## P0470D12.125, Stress-related protein in Oryza sativa [B7EN02]

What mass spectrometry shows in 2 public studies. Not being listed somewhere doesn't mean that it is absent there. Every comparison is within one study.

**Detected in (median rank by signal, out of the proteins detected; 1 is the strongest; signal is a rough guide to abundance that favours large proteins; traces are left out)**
- seed; #1900 of 6000 (1 study)
- leaf; #3200 of 7700 (2 studies, 3100 to 3200)

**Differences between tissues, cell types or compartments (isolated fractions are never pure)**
- seed vs leaf [Oryza sativa]: 1.9-fold higher (n=3)